# Phospholipase A2 receptor 1(predicted) (PLA2R1) in Gallus gallus [E1C5Y7]

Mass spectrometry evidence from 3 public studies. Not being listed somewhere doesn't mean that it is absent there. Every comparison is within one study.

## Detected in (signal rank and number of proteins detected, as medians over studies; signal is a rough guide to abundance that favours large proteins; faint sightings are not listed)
* liver [rank 1200 of 5300 (1 study)]
* bursa of Fabricius (Gallus gallus with Reticuloendotheliosis virus) [rank 1700 of 5600 (1 study)]

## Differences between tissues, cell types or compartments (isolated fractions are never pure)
* migrasomes (collagen) vs cell body [Gallus gallus embryo cells]: 3.7x higher (n=3)